TG 60:2

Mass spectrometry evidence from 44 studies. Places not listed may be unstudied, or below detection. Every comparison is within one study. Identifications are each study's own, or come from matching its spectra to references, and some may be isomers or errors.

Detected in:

• blood plasma (Homo sapiens)  6 studies
• blood serum (Homo sapiens)  3 studies
• liver (Mus musculus)  3 studies
• blood plasma (Rattus norvegicus)  3 studies
• peritoneal macrophages (Mus musculus)  2 studies
• bone marrow-derived macrophages (Mus musculus)  2 studies
• blood plasma (Bos taurus)  1 study
• follicular fluid (Bos taurus)  1 study
• duodenum (Canis lupus familiaris)  1 study
• ileum (Canis lupus familiaris)  1 study
• MDA-MB-468 cells (Homo sapiens)  1 study
• subcutaneous adipose tissue (Homo sapiens)  1 study
• visceral adipose tissue (Homo sapiens)  1 study
• adipocytes (Homo sapiens)  1 study
• urine (Homo sapiens)  1 study
• cerebrospinal fluid (Homo sapiens)  1 study
• K562 cells (Homo sapiens)  1 study
• BT-549 cells (Homo sapiens)  1 study
• prostate (Homo sapiens)  1 study
• 22Rv1 cells (Homo sapiens)  1 study
• hepatocytes (Homo sapiens)  1 study
• HEK293T cells (Homo sapiens)  1 study
• Hep3B cells (Homo sapiens)  1 study
• A549 cells (Homo sapiens)  1 study
• juvenile whole animal (Metacarcinus magister)  1 study
• cecal contents (Mus musculus)  1 study
• proximal small intestine (Mus musculus)  1 study
• distal small intestine (Mus musculus)  1 study
• gastric antrum (Mus musculus)  1 study
• gastric corpus (Mus musculus)  1 study
• sciatic nerve (Mus musculus)  1 study
• kidney (Mus musculus)  1 study
• lung airways (Mus musculus)  1 study
• blood serum (Mus musculus)  1 study
• heart (Mus musculus)  1 study
• inguinal adipose tissue (Mus musculus)  1 study
• perigonadal adipose tissue (Mus musculus)  1 study
• blood plasma (Mus musculus)  1 study
• MC38 tumor (Mus musculus)  1 study
• visceral adipose tissue (Mus musculus)  1 study
• feces (Mus musculus)  1 study
• supraspinatus muscle (Rattus norvegicus)  1 study
• blood serum (Rattus norvegicus)  1 study
• feces (microbial community with Homo sapiens)  1 study

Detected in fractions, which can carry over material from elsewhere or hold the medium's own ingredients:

• culture medium (Homo sapiens)  1 study
• gastric antrum, isolated glands (Mus musculus)  1 study
• gastric corpus, isolated glands (Mus musculus)  1 study

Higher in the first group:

• blood plasma of healthy adults in a meal-challenge crossover study | 2 h after GLA-rich meal vs fasting baseline | 6.1x (n=22)
• blood plasma of healthy adults in a meal-challenge crossover study | 2 h after control fat meal vs fasting baseline | 5.2x (n=20)
• blood plasma of healthy adult volunteers | 2 h vs 0 h after a control-fat meal | 4.8x (n=20)
• blood plasma of healthy adult volunteers | 4 h vs 0 h after a control-fat meal | 3.3x (n=20)
• blood plasma of healthy adult volunteers | 2 h vs 0 h after a gamma-linolenic acid (borage oil) meal | 5.7x (n=22)
• blood plasma of healthy adult volunteers | 4 h vs 0 h after a gamma-linolenic acid (borage oil) meal | 4x (n=22)
• blood plasma of healthy adults | 2 h after control fat meal vs before the meal | 3.2x (n=20)
• blood plasma of healthy adults | 4 h after control fat meal vs before the meal | 2.6x (n=20)
• blood plasma of healthy adults | 2 h after GLA-rich borage oil meal vs before the meal | 3.3x (n=22)
• blood plasma of healthy adults | 4 h after GLA-rich borage oil meal vs before the meal | 2.3x (n=22)
• blood plasma of healthy adults | 2 h vs 0 h after control fat meal | 3.9x (n=20)
• blood plasma of healthy adults | 2 h vs 0 h after gamma-linolenic acid fat meal | 4.8x (n=22)
• blood plasma of healthy adults | 4 h vs 0 h after gamma-linolenic acid fat meal | 3.4x (n=22)
• blood plasma of healthy adults | 2 h vs 0 h after a control fat meal | 12x (n=20)
• blood plasma of healthy adults | 2 h vs 0 h after a gamma-linolenic acid-rich fat meal | 14x (n=22)
• blood plasma of healthy adult volunteers | 4 h after GLA fat meal vs baseline | 2.9x (n=22)
• blood plasma of healthy adult volunteers | 2 h after control fat meal vs baseline | 3.7x (n=20)
• blood plasma of healthy adult volunteers | 4 h after control fat meal vs baseline | 2.8x (n=20)
• blood plasma of healthy adult humans | 2 h vs 0 h after control fat meal | 6.5x (n=20)
• blood plasma of healthy adult humans | 4 h vs 0 h after control fat meal | 4.3x (n=20)
• blood plasma of healthy adult humans | 2 h vs 0 h after gamma-linolenic acid fat meal | 9x (n=22)
• blood plasma of healthy adult humans | 4 h vs 0 h after gamma-linolenic acid fat meal | 6x (n=22)
• blood plasma of healthy adults | 4 h after control fat meal vs before the meal | 5x (n=20)
• blood plasma of healthy adults | 2 h after GLA-rich borage oil meal vs before the meal | 8.8x (n=22)
• blood plasma of healthy adults | 4 h after GLA-rich borage oil meal vs before the meal | 6.2x (n=22)
• blood plasma of healthy adults | 4 h after control fat meal vs before the meal | 2.4x (n=20)
• blood plasma of healthy adults | 4 h after gamma-linolenic acid (borage oil) meal vs before the meal | 2.6x (n=22)
• blood plasma of rats fed a low-fat control diet | after meal vs before meal, control low-fat diet | 2.5x (n=10)
• blood plasma of rats fed a high-fat diet | after meal vs before meal, high-fat diet | 2x (n=10)
• cultured primary human hepatocytes | fatty acid-enriched medium vs untreated | 6.9x (n=4)
• prostate tissue from prostate cancer patients | prostate cancer vs adjacent benign tissue | 1.9x (n=48)
• left supraspinatus muscle of rats | 60 days after rotator cuff tear vs before tear | 48x (n=5)

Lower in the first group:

• blood plasma of Ldlr-/- mice fed a high-fat diet enriched in trans unsaturated fatty acids | myriocin vs no myriocin, both on trans-unsaturated high-fat diet | 2.5x (n=10)
• serum of adult male and female Sprague-Dawley rats | repeated closed-head impacts vs sham, 4 h after | 2x (n=11)
• human BT-549 breast cancer cells | eleostearic acid (25 µM, 8 h) vs vehicle, both with non-targeting siRNA | 2.1x (n=3)
• human BT-549 breast cancer cells | eleostearic acid (25 µM, 8 h) vs vehicle, both with ACSL1 siRNA | 2.1x (n=3)

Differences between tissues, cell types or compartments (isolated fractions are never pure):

• Mus musculus | bone marrow-derived macrophages vs resident peritoneal macrophages | 1.5x higher (n=6)